Gm20509 – Predicted gene 20509 in Mus musculus

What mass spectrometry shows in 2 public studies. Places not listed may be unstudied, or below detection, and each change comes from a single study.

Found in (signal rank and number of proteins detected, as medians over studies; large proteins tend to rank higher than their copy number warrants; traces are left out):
• gastruloids; no. 3200 of 5500 (1 study)
• fibroblasts; no. 3900 of 7900 (1 study)

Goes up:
• mouse embryonic stem cell-derived gastruloids; 120 h vs 0 h: 1.9-fold (n=3)